# Homo sapiens LPA, Apolipoprotein(a) [P08519]

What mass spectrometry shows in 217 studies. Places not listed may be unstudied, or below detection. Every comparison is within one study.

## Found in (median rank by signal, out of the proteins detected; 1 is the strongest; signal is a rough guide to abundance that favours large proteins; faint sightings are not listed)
• aortic valve: no. 140 of 3800 (1 study)
• platelet-rich fibrin: no. 40 of 180 (1 study)
• carotid artery: no. 240 of 2200 (1 study)
• surgical drain fluid: no. 220 of 1700 (1 study)
• blood: no. 280 of 2000 (2 studies, 170 to 380)
• blood plasma: no. 140 of 360 (56 studies, middle half 110 to 170)
• drain fluid: no. 290 of 1500 (1 study)
• blood serum: no. 150 of 380 (26 studies, middle half 110 to 190)
• urine: no. 260 of 1100 (11 studies, middle half 190 to 330)
• blood plasma (Homo sapiens with Severe acute respiratory syndrome coronavirus 2): no. 140 of 290 (1 study)
• thrombus: no. 420 of 2300 (1 study)
• wound fluid: no. 240 of 750 (1 study)
• mural thrombus: no. 400 of 1700 (1 study)
• synovial fluid: no. 200 of 400 (2 studies, 190 to 220)
• carotid atherosclerotic plaque: no. 650 of 3000 (2 studies, 220 to 1100)
• intervertebral disc: no. 450 of 1400 (1 study)
• dermal interstitial fluid: no. 270 of 480 (1 study)
• femoral artery: no. 750 of 3600 (1 study)
• gingival crevicular fluid (Homo sapiens with microbial community): no. 620 of 2500 (1 study)
• arterial media: no. 330 of 670 (1 study)
• bile: no. 760 of 2000 (2 studies, 720 to 800)
• synovial fibroblasts: no. 870 of 2200 (1 study)
• mitral valve: no. 1000 of 3000 (1 study)
• glomerulus: no. 850 of 1900 (3 studies, 550 to 1100)
• naive T cells: no. 1500 of 5400 (1 study)
• metastatic pancreatic ductal adenocarcinoma tumor: no. 1800 of 7000 (1 study)
• meninges: no. 1200 of 2400 (1 study)
• sonicate fluid: no. 1100 of 1900 (2 studies, 510 to 1600)
• skull: no. 1400 of 3300 (1 study)
• intervertebral disc (Homo sapiens with Mycobacterium tuberculosis): no. 960 of 1400 (1 study)
• hepatocytes: no. 1600 of 3500 (5 studies, 1300 to 1700)
• glomeruli: no. 1200 of 1900 (3 studies, 520 to 1300)
• bronchoalveolar lavage fluid: no. 1300 of 2000 (3 studies, 1100 to 1600)
• infected red blood cells (Plasmodium falciparum with Homo sapiens): no. 1300 of 1900 (1 study)
• lung: no. 2700 of 8300 (2 studies, 2500 to 2800)
• LP-1 cells: no. 2800 of 8100 (1 study)
• infrarenal aorta: no. 1500 of 2300 (1 study)
• liver metastasis: no. 2600 of 7000 (1 study)
• uterine fluid: no. 1700 of 2400 (1 study)
• pleura: no. 2600 of 5500 (1 study)
• urinary bladder: no. 2400 of 4600 (1 study)
• primary hepatocytes: no. 2600 of 5400 (2 studies, 2200 to 3000)
• skin: no. 2000 of 3200 (4 studies, 1200 to 2800)
• colorectal tumor: no. 3600 of 10000 (1 study)
• colon mucosa: no. 2300 of 4200 (1 study)
• blood platelets: no. 2300 of 4100 (1 study)
• breast: no. 3100 of 7300 (1 study)
• kidney cortex: no. 3000 of 6200 (1 study)
• kidney tubules: no. 2600 of 5000 (1 study)
• liver: no. 2600 of 4900 (13 studies, middle half 1600 to 2800)
• hepatocyte spheroids: no. 2300 of 3700 (1 study)
• thoracic aorta: no. 3500 of 6800 (1 study)
• ovarian tumor: no. 4100 of 8900 (1 study)
• liver spheroids: no. 3300 of 5900 (1 study)
• melanoma: no. 3500 of 6100 (2 studies, 2800 to 4100)
• pancreatic tumor: no. 4300 of 8200 (2 studies, 3300 to 5200)
• synovial membrane: no. 4100 of 7000 (1 study)
• kidney tubulointerstitium: no. 4200 of 6800 (1 study)
• head and neck squamous cell carcinoma tumor: no. 5500 of 9200 (1 study)
• induced pluripotent stem cells: no. 5000 of 7300 (1 study)

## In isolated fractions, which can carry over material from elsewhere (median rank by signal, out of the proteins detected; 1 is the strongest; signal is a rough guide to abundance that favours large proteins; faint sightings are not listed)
• blood plasma, HDL: no. 12 of 200 (1 study)
• blood serum, extracellular vesicles: no. 50 of 580 (2 studies, 34 to 66)
• blood serum, IgA1 immune complex fraction: no. 14 of 45 (1 study)
• blood plasma, extracellular vesicles (Homo sapiens with Mycobacterium tuberculosis): no. 25 of 140 (1 study)
• blood plasma, extracellular vesicles: no. 55 of 650 (9 studies, middle half 28 to 100)
• blood plasma, extracellular vesicles (Homo sapiens with Leishmania infantum): no. 63 of 300 (1 study)
• ascites, extracellular vesicles: no. 150 of 1600 (2 studies, 93 to 200)
• blood serum, extracellular vesicles (Homo sapiens with Mycobacterium tuberculosis): no. 78 of 390 (1 study)
• blood plasma, depleted of abundant proteins: no. 120 of 860 (19 studies, middle half 80 to 160)
• blood serum, depleted of abundant proteins: no. 100 of 580 (11 studies, middle half 86 to 120)
• blood plasma, perchloric acid-soluble fraction: no. 150 of 660 (1 study)
• ascites, depleted of abundant proteins: no. 120 of 420 (1 study)
• liver, microsomes: no. 1100 of 3800 (1 study)
• engineered vascular tissue, ECM-enriched extract (guanidine): no. 2000 of 7800 (1 study)

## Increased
• blood plasma of adult humans depleted of 14 abundant proteins; dilated cardiomyopathy vs healthy controls: 3.2× (n=25)
• plasma-derived extracellular vesicles from patients with visceral leishmaniasis; 1 month after liposomal amphotericin B treatment vs active disease before treatment: 6.1× (n=3, technical repeats)
• serum from infants in a mother-infant cohort; 12 months of age vs 3 months of age: 1.9× (n=22)
• blood serum from people; active pulmonary tuberculosis vs healthy controls: 4.3× (n=10)
• human HMC3 microglial cells; Torin2 (24 h) vs DMSO: 2.2× (n=3)
• human K562 chronic myeloid leukemia cells and their imatinib-resistant derivative ImR; imatinib-resistant ImR vs parental K562, both drug-free: 2.1× (n=4)
• tissue-engineered human veins; reconditioning with whole blood vs decellularized: 4× (n=15)

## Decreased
• adrenal gland tissue from children; adrenocortical tumour vs normal adrenal tissue: 3.7× (n=32)
• abundant-protein-depleted blood plasma from adults with radiographic axial spondyloarthritis who responded to adalimumab; 14 weeks of adalimumab vs baseline, in responders: 2.7× (n=10)
• large extracellular vesicles isolated from blood plasma of healthy adults; 7 days storage vs immediate processing, citrate tube: 56× (n=3)
• extracellular vesicles isolated from human blood plasma; severe vs mild COVID-19: 32× (n=8)
• serum from mothers in a mother-infant cohort; 3 months postpartum vs third trimester of pregnancy: 1.8× (n=22)
• surgically resected breast tissue from patients with triple-negative breast cancer; triple-negative breast tumor vs matched adjacent non-tumor tissue: 1.8× (n=9)
• RIPA-soluble protein fraction of human liver tissue; severe alcohol-related hepatitis vs healthy liver: quantified only in Healthy (n=11)
• urine of adult people; CKD stage 5 vs CKD stage 1: 4.5× (n=9)
• urine of people in living kidney transplantation; recipients 4 weeks after transplantation vs donors before transplantation: 1.8× (n=23)

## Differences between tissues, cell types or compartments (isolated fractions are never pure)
• Homo sapiens ascites; EV-rich SEC fraction vs bulk protein SEC fraction: 16× higher (n=12)
• Homo sapiens blood plasma; extracellular vesicles vs neat plasma: 6.3× higher (n=2, technical repeats)
• Homo sapiens blood serum; IgA1 immune complex fraction vs monomeric IgA1 fraction: 71× higher (n=11)
• Homo sapiens blood serum; polymeric IgA1 fraction vs monomeric IgA1 fraction: 11× higher (n=9)
• Homo sapiens; hepatic stellate cells vs hepatocytes: quantified only in Hepatocytes (n=3)
• Homo sapiens; liver sinusoidal endothelial cells vs hepatocytes: quantified only in Hepatocytes (n=3)